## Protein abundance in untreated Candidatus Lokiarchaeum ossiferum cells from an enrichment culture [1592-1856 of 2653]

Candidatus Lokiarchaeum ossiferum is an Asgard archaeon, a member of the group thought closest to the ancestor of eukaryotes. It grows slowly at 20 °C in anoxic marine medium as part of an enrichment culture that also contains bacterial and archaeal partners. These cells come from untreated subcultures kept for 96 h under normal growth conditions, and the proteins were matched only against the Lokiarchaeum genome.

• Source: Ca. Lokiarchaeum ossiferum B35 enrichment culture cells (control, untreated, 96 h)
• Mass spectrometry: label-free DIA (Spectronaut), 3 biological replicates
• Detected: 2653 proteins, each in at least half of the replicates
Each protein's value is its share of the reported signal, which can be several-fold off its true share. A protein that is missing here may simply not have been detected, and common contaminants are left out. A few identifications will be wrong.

• GNAMCCOK_03276 (hypothetical protein)	31 ppm
• GNAMCCOK_02054 (hypothetical protein)	31 ppm
• GNAMCCOK_00062 (hypothetical protein)	31 ppm
• GNAMCCOK_00278 (hypothetical protein)	31 ppm
• GNAMCCOK_04476 (hypothetical protein)	31 ppm
• GNAMCCOK_00082 (hypothetical protein)	31 ppm
• GNAMCCOK_02476 (hypothetical protein)	31 ppm
• GNAMCCOK_00615 (hypothetical protein)	31 ppm
• GNAMCCOK_01381 (Alanyl-tRNA editing protein AlaX-M)	31 ppm
• GNAMCCOK_01434 (hypothetical protein)	31 ppm
• GNAMCCOK_01742 (hypothetical protein)	31 ppm
• GNAMCCOK_03694 (Ribosomal RNA small subunit methyltransferase F)	31 ppm
• GNAMCCOK_03153 (hypothetical protein)	31 ppm
• GNAMCCOK_01226 (Ribonuclease Z)	30 ppm
• GNAMCCOK_01418 (hypothetical protein)	30 ppm
• GNAMCCOK_00077 (hypothetical protein)	30 ppm
• GNAMCCOK_03426 (hypothetical protein)	30 ppm, detected in 2 of 3
• GNAMCCOK_01266 (hypothetical protein)	30 ppm
• GNAMCCOK_02615 (hypothetical protein)	30 ppm
• GNAMCCOK_01117 (hypothetical protein)	30 ppm
• GNAMCCOK_04765 (hypothetical protein)	30 ppm
• GNAMCCOK_02457 (hypothetical protein)	30 ppm
• GNAMCCOK_01486 (hypothetical protein)	30 ppm, detected in 2 of 3
• GNAMCCOK_04690 (hypothetical protein)	30 ppm
• GNAMCCOK_02250 (3-hydroxypropionyl-coenzyme A dehydratase)	30 ppm
• GNAMCCOK_04251 (hypothetical protein)	30 ppm
• GNAMCCOK_04598 (hypothetical protein)	30 ppm
• GNAMCCOK_00682 (putative ABC transporter ATP-binding protein)	30 ppm
• GNAMCCOK_02498 (hypothetical protein)	30 ppm
• GNAMCCOK_03363 (hypothetical protein)	30 ppm
• GNAMCCOK_01119 (Sensor histidine kinase RcsC)	29 ppm
• GNAMCCOK_02807 (hypothetical protein)	29 ppm, detected in 2 of 3
• GNAMCCOK_03198 (hypothetical protein)	29 ppm
• GNAMCCOK_04301 (hypothetical protein)	29 ppm
• GNAMCCOK_02583 (hypothetical protein)	29 ppm
• GNAMCCOK_01915 (hypothetical protein)	29 ppm
• GNAMCCOK_03916 (hypothetical protein)	29 ppm
• GNAMCCOK_01534 (N-acetyldiaminopimelate deacetylase)	29 ppm
• GNAMCCOK_03443 (hypothetical protein)	29 ppm
• GNAMCCOK_03635 (hypothetical protein)	29 ppm
• GNAMCCOK_00254 (hypothetical protein)	29 ppm
• GNAMCCOK_04803 (hypothetical protein)	29 ppm
• GNAMCCOK_03454 (hypothetical protein)	29 ppm
• GNAMCCOK_02917 (hypothetical protein)	29 ppm
• GNAMCCOK_02975 (2-methoxy-6-polyprenyl-1,4-benzoquinol methylase, mitochondrial)	29 ppm
• GNAMCCOK_03281 (hypothetical protein)	29 ppm
• GNAMCCOK_02079 (hypothetical protein)	29 ppm
• GNAMCCOK_04439 (hypothetical protein)	29 ppm
• GNAMCCOK_03304 (hypothetical protein)	29 ppm
• GNAMCCOK_04152 (hypothetical protein)	29 ppm
• GNAMCCOK_04126 (VCP-like ATPase)	29 ppm
• GNAMCCOK_01357 (hypothetical protein)	28 ppm
• GNAMCCOK_03854 (hypothetical protein)	28 ppm
• GNAMCCOK_04209 (hypothetical protein)	28 ppm
• GNAMCCOK_03399 (Phosphoglycolate phosphatase)	28 ppm
• GNAMCCOK_03870 (hypothetical protein)	28 ppm
• GNAMCCOK_02098 (LL-diaminopimelate aminotransferase)	28 ppm
• GNAMCCOK_03835 (hypothetical protein)	28 ppm
• GNAMCCOK_04092 (hypothetical protein)	28 ppm, detected in 2 of 3
• GNAMCCOK_00244 (hypothetical protein)	28 ppm
• GNAMCCOK_01378 (Protein-glutamate methylesterase/protein-glutamine glutaminase)	28 ppm
• GNAMCCOK_04521 (hypothetical protein)	28 ppm
• GNAMCCOK_01184 (hypothetical protein)	28 ppm
• GNAMCCOK_01349 (hypothetical protein)	28 ppm
• GNAMCCOK_03807 (hypothetical protein)	28 ppm
• GNAMCCOK_01137 (hypothetical protein)	28 ppm
• GNAMCCOK_00937 (hypothetical protein)	28 ppm
• GNAMCCOK_01096 (hypothetical protein)	28 ppm
• GNAMCCOK_04263 (Dihydroneopterin aldolase)	28 ppm
• GNAMCCOK_03027 (Chromosome partition protein Smc)	28 ppm
• GNAMCCOK_04223 (hypothetical protein)	28 ppm, detected in 2 of 3
• GNAMCCOK_01476 (hypothetical protein)	28 ppm, detected in 2 of 3
• GNAMCCOK_01472 (hypothetical protein)	28 ppm
• GNAMCCOK_04269 (Acetyl-CoA decarbonylase/synthase complex subunit gamma)	28 ppm
• GNAMCCOK_04449 (hypothetical protein)	28 ppm
• GNAMCCOK_03070 (3D-(3,5/4)-trihydroxycyclohexane-1,2-dione hydrolase)	28 ppm
• GNAMCCOK_03110 (hypothetical protein)	28 ppm
• GNAMCCOK_00653 (hypothetical protein)	28 ppm
• GNAMCCOK_00267 (hypothetical protein)	27 ppm
• GNAMCCOK_02786 (Trehalose/maltose import ATP-binding protein MalK)	27 ppm
• GNAMCCOK_03270 (hypothetical protein)	27 ppm
• GNAMCCOK_00340 (Nitric oxide reductase FlRd-NAD(+) reductase)	27 ppm
• GNAMCCOK_04725 (hypothetical protein)	27 ppm
• GNAMCCOK_01129 (Leucine--tRNA ligase)	27 ppm
• GNAMCCOK_04927 (DNA replication and repair protein RecF)	27 ppm
• GNAMCCOK_03935 (hypothetical protein)	27 ppm
• GNAMCCOK_04911 (Cobalamin biosynthesis protein CbiB)	27 ppm
• GNAMCCOK_02999 (tRNA pseudouridine synthase Pus10)	27 ppm
• GNAMCCOK_01470 (hypothetical protein)	27 ppm
• GNAMCCOK_02950 (hypothetical protein)	27 ppm
• GNAMCCOK_03542 (L-rhamnose 1-dehydrogenase (NADP(+)))	27 ppm
• GNAMCCOK_03926 (hypothetical protein)	27 ppm
• GNAMCCOK_04179 (tRNA-splicing endonuclease)	27 ppm
• GNAMCCOK_04343 (GDP-L-fucose synthase)	27 ppm
• GNAMCCOK_01627 (hypothetical protein)	27 ppm
• GNAMCCOK_01370 (hypothetical protein)	27 ppm
• GNAMCCOK_00126 (30S ribosomal protein S15)	27 ppm
• GNAMCCOK_04475 (hypothetical protein)	27 ppm
• GNAMCCOK_05022 (Diacetylchitobiose deacetylase)	27 ppm, detected in 2 of 3
• GNAMCCOK_00219 (hypothetical protein)	27 ppm
• GNAMCCOK_01818 (Iron-sulfur cluster carrier protein)	27 ppm
• GNAMCCOK_03481 (hypothetical protein)	27 ppm, detected in 2 of 3
• GNAMCCOK_04446 (2-methoxy-6-polyprenyl-1,4-benzoquinol methylase, mitochondrial)	27 ppm
• GNAMCCOK_01763 (hypothetical protein)	27 ppm
• GNAMCCOK_03052 (hypothetical protein)	27 ppm
• GNAMCCOK_05020 (hypothetical protein)	27 ppm
• GNAMCCOK_00296 (Potassium-transporting ATPase ATP-binding subunit)	27 ppm
• GNAMCCOK_01830 (O-phosphoseryl-tRNA(Sec) selenium transferase)	27 ppm
• GNAMCCOK_02355 (hypothetical protein)	26 ppm
• GNAMCCOK_02381 (DNA mismatch repair protein MutL)	26 ppm
• GNAMCCOK_02044 (hypothetical protein)	26 ppm
• GNAMCCOK_01441 (hypothetical protein)	26 ppm
• GNAMCCOK_00277 (hypothetical protein)	26 ppm, detected in 2 of 3
• GNAMCCOK_02991 (hypothetical protein)	26 ppm
• GNAMCCOK_03616 (Ribosomal RNA large subunit methyltransferase E)	26 ppm
• GNAMCCOK_00051 (hypothetical protein)	26 ppm
• GNAMCCOK_05098 (hypothetical protein)	26 ppm
• GNAMCCOK_00235 (hypothetical protein)	26 ppm
• GNAMCCOK_04740 (Aromatic-amino-acid aminotransferase 2)	26 ppm
• GNAMCCOK_03788 (hypothetical protein)	26 ppm
• GNAMCCOK_01617 (hypothetical protein)	26 ppm, detected in 2 of 3
• GNAMCCOK_03955 (hypothetical protein)	26 ppm
• GNAMCCOK_03892 (hypothetical protein)	26 ppm
• GNAMCCOK_01729 (hypothetical protein)	26 ppm
• GNAMCCOK_03989 (hypothetical protein)	26 ppm
• GNAMCCOK_01991 (hypothetical protein)	26 ppm
• GNAMCCOK_00255 (hypothetical protein)	26 ppm
• GNAMCCOK_02933 (hypothetical protein)	26 ppm
• GNAMCCOK_04120 (hypothetical protein)	26 ppm
• GNAMCCOK_00266 (hypothetical protein)	26 ppm
• GNAMCCOK_00768 (hypothetical protein)	25 ppm
• GNAMCCOK_00223 (hypothetical protein)	25 ppm
• GNAMCCOK_04729 (hypothetical protein)	25 ppm
• GNAMCCOK_04306 (ADP-L-glycero-D-manno-heptose-6-epimerase)	25 ppm
• GNAMCCOK_04789 (hypothetical protein)	25 ppm
• GNAMCCOK_00560 (hypothetical protein)	25 ppm
• GNAMCCOK_01767 (hypothetical protein)	25 ppm
• GNAMCCOK_03128 (hypothetical protein)	25 ppm, detected in 2 of 3
• GNAMCCOK_01761 (hypothetical protein)	25 ppm
• GNAMCCOK_03122 (Histidinol dehydrogenase)	25 ppm
• GNAMCCOK_00377 (Coenzyme A disulfide reductase)	25 ppm, detected in 2 of 3
• GNAMCCOK_04512 (hypothetical protein)	25 ppm
• GNAMCCOK_04849 (hypothetical protein)	25 ppm
• GNAMCCOK_00913 (hypothetical protein)	25 ppm
• GNAMCCOK_04127 (hypothetical protein)	25 ppm
• GNAMCCOK_02165 (hypothetical protein)	25 ppm, detected in 2 of 3
• GNAMCCOK_03118 (Imidazole glycerol phosphate synthase subunit HisH)	25 ppm, detected in 2 of 3
• GNAMCCOK_03412 (hypothetical protein)	25 ppm
• GNAMCCOK_02871 (hypothetical protein)	25 ppm
• GNAMCCOK_01368 (hypothetical protein)	25 ppm
• GNAMCCOK_04688 (hypothetical protein)	25 ppm
• GNAMCCOK_01076 (hypothetical protein)	25 ppm
• GNAMCCOK_02591 (hypothetical protein)	25 ppm
• GNAMCCOK_03641 (4-hydroxybutyrate--CoA ligase 2)	25 ppm, detected in 2 of 3
• GNAMCCOK_04401 (hypothetical protein)	25 ppm
• GNAMCCOK_03941 (hypothetical protein)	25 ppm
• GNAMCCOK_02527 (Methyl sulfide methyltransferase-associated sensor)	25 ppm
• GNAMCCOK_04653 (AMP phosphorylase)	25 ppm
• GNAMCCOK_04463 (hypothetical protein)	25 ppm
• GNAMCCOK_00980 (hypothetical protein)	25 ppm
• GNAMCCOK_01215 (hypothetical protein)	25 ppm
• GNAMCCOK_04683 (hypothetical protein)	25 ppm
• GNAMCCOK_00793 (hypothetical protein)	25 ppm
• GNAMCCOK_00878 (7,8-dihydropterin-6-methyl-4-(beta-D-ribofuranosyl)-aminobenzene-5'-phosphate synthase)	25 ppm
• GNAMCCOK_02166 (hypothetical protein)	25 ppm, detected in 2 of 3
• GNAMCCOK_02426 (hypothetical protein)	25 ppm
• GNAMCCOK_04137 (Transcription initiation factor IIB)	25 ppm
• GNAMCCOK_00039 (hypothetical protein)	25 ppm, detected in 2 of 3
• GNAMCCOK_02037 (hypothetical protein)	24 ppm
• GNAMCCOK_02334 (hypothetical protein)	24 ppm
• GNAMCCOK_04148 (hypothetical protein)	24 ppm
• GNAMCCOK_02830 (hypothetical protein)	24 ppm
• GNAMCCOK_04337 (hypothetical protein)	24 ppm, detected in 2 of 3
• GNAMCCOK_02208 (hypothetical protein)	24 ppm
• GNAMCCOK_02471 (hypothetical protein)	24 ppm
• GNAMCCOK_01625 (hypothetical protein)	24 ppm
• GNAMCCOK_03024 (hypothetical protein)	24 ppm, detected in 2 of 3
• GNAMCCOK_03386 (Homoserine kinase)	24 ppm
• GNAMCCOK_04727 (hypothetical protein)	24 ppm
• GNAMCCOK_00297 (hypothetical protein)	24 ppm
• GNAMCCOK_02642 (hypothetical protein)	24 ppm
• GNAMCCOK_00037 (hypothetical protein)	24 ppm
• GNAMCCOK_04074 (2-dehydro-3-deoxyphosphooctonate aldolase)	24 ppm
• GNAMCCOK_03983 (hypothetical protein)	24 ppm
• GNAMCCOK_03413 (Adaptive-response sensory-kinase SasA)	24 ppm, detected in 2 of 3
• GNAMCCOK_02704 (hypothetical protein)	24 ppm
• GNAMCCOK_01986 (Sensor histidine kinase RcsC)	24 ppm
• GNAMCCOK_04660 (Heterodisulfide reductase subunit A-like protein)	24 ppm, detected in 2 of 3
• GNAMCCOK_02346 (HTH-type sugar sensing transcriptional regulator TrmBL1)	24 ppm
• GNAMCCOK_02281 (Vitamin B12 import ATP-binding protein BtuD)	24 ppm
• GNAMCCOK_01150 (hypothetical protein)	24 ppm
• GNAMCCOK_02069	24 ppm, detected in 2 of 3
• GNAMCCOK_04309 (hypothetical protein)	24 ppm, detected in 2 of 3
• GNAMCCOK_02629 (3-ketoacyl-CoA thiolase)	24 ppm
• GNAMCCOK_04763 (hypothetical protein)	23 ppm
• GNAMCCOK_02524 (hypothetical protein)	23 ppm
• GNAMCCOK_02575 (hypothetical protein)	23 ppm
• GNAMCCOK_03025 (hypothetical protein)	23 ppm
• GNAMCCOK_02540 (N-acetyltransferase Eis)	23 ppm, detected in 2 of 3
• GNAMCCOK_00127 (hypothetical protein)	23 ppm
• GNAMCCOK_01956 (hypothetical protein)	23 ppm
• GNAMCCOK_03295 (Vitamin B12 import ATP-binding protein BtuD)	23 ppm, detected in 2 of 3
• GNAMCCOK_01838 (hypothetical protein)	23 ppm
• GNAMCCOK_02179 (Glucose import ATP-binding protein GlcV)	23 ppm
• GNAMCCOK_03790 (hypothetical protein)	23 ppm
• GNAMCCOK_03868 (hypothetical protein)	23 ppm, detected in 2 of 3
• GNAMCCOK_02507 (hypothetical protein)	23 ppm
• GNAMCCOK_00531 (hypothetical protein)	23 ppm
• GNAMCCOK_01302 (hypothetical protein)	23 ppm
• GNAMCCOK_01557 (hypothetical protein)	23 ppm
• GNAMCCOK_03731 (hypothetical protein)	23 ppm
• GNAMCCOK_01592 (hypothetical protein)	23 ppm
• GNAMCCOK_02427 (hypothetical protein)	23 ppm
• GNAMCCOK_00307 (hypothetical protein)	23 ppm
• GNAMCCOK_00914 (Glycerol-3-phosphate dehydrogenase)	23 ppm, detected in 2 of 3
• GNAMCCOK_01268 (hypothetical protein)	23 ppm
• GNAMCCOK_02461 (hypothetical protein)	23 ppm, detected in 2 of 3
• GNAMCCOK_03133 (Glutamine-dependent NAD(+) synthetase)	23 ppm
• GNAMCCOK_00655 (hypothetical protein)	23 ppm
• GNAMCCOK_00035 (hypothetical protein)	23 ppm
• GNAMCCOK_01315 (hypothetical protein)	23 ppm
• GNAMCCOK_02125 (3-dehydroquinate synthase)	23 ppm
• GNAMCCOK_01324 (L-rhamnose 1-dehydrogenase (NADP(+)))	23 ppm
• GNAMCCOK_04995 (Acryloyl-coenzyme A reductase)	23 ppm
• GNAMCCOK_00492 (hypothetical protein)	23 ppm
• GNAMCCOK_02018 (Ferredoxin--NADP reductase)	23 ppm
• GNAMCCOK_02124 (3-dehydroquinate dehydratase)	23 ppm
• GNAMCCOK_03781 (Kynurenine formamidase)	23 ppm
• GNAMCCOK_04519 (Thymidylate kinase)	23 ppm
• GNAMCCOK_04537 (hypothetical protein)	23 ppm
• GNAMCCOK_00027 (hypothetical protein)	23 ppm, detected in 2 of 3
• GNAMCCOK_00715 (hypothetical protein)	23 ppm
• GNAMCCOK_03317 (hypothetical protein)	23 ppm
• GNAMCCOK_02682 (hypothetical protein)	23 ppm
• GNAMCCOK_03712 (hypothetical protein)	23 ppm
• GNAMCCOK_00294 (Glyceraldehyde 3-phosphate phosphatase)	22 ppm
• GNAMCCOK_03778 (hypothetical protein)	22 ppm
• GNAMCCOK_04026 (hypothetical protein)	22 ppm
• GNAMCCOK_00765 (hypothetical protein)	22 ppm
• GNAMCCOK_03964 (hypothetical protein)	22 ppm, detected in 2 of 3
• GNAMCCOK_02556 (hypothetical protein)	22 ppm
• GNAMCCOK_02588 (hypothetical protein)	22 ppm, detected in 2 of 3
• GNAMCCOK_04923 (hypothetical protein)	22 ppm
• GNAMCCOK_00115 (hypothetical protein)	22 ppm
• GNAMCCOK_02412 (hypothetical protein)	22 ppm
• GNAMCCOK_04355 (GDP-mannose 4,6-dehydratase)	22 ppm
• GNAMCCOK_00418 (hypothetical protein)	22 ppm, detected in 2 of 3
• GNAMCCOK_01118 (Beta-hexosaminidase)	22 ppm, detected in 2 of 3
• GNAMCCOK_02354 (hypothetical protein)	22 ppm
• GNAMCCOK_01256 (2-succinyl-6-hydroxy-2,4-cyclohexadiene-1-carboxylate synthase)	22 ppm
• GNAMCCOK_01386 (Ribose 1,5-bisphosphate phosphokinase PhnN)	22 ppm
• GNAMCCOK_02785 (hypothetical protein)	22 ppm
• GNAMCCOK_04387 (GTP 3',8-cyclase)	22 ppm, detected in 2 of 3
• GNAMCCOK_01385 (hypothetical protein)	22 ppm
• GNAMCCOK_02994 (hypothetical protein)	22 ppm, detected in 2 of 3
• GNAMCCOK_05108 (hypothetical protein)	22 ppm
• GNAMCCOK_02987 (hypothetical protein)	22 ppm
• GNAMCCOK_02123 (Chorismate synthase)	22 ppm
• GNAMCCOK_04395 (hypothetical protein)	22 ppm, detected in 2 of 3
• GNAMCCOK_01876 (hypothetical protein)	22 ppm, detected in 2 of 3
• GNAMCCOK_02206 (hypothetical protein)	22 ppm
• GNAMCCOK_03686 (Ribonuclease J)	22 ppm
• GNAMCCOK_04419 (hypothetical protein)	22 ppm
• GNAMCCOK_04907 (2,3-bisphosphoglycerate-dependent phosphoglycerate mutase)	21 ppm, detected in 2 of 3
• GNAMCCOK_02607 (Potassium-transporting ATPase ATP-binding subunit)	21 ppm